rps19-A (Small ribosomal subunit protein uS19c), Oryza sativa [P12153]

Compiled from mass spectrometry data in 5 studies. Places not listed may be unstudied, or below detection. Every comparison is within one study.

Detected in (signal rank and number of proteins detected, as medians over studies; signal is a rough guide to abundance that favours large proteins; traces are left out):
• leaf	no. 610 of 6200 (3 studies, 580 to 2100)
• seedling	no. 630 of 4200 (1 study)
• shoot	no. 1500 of 4300 (1 study)
• shoot (Oryza sativa with Rhizoctonia solani)	no. 1500 of 4300 (1 study)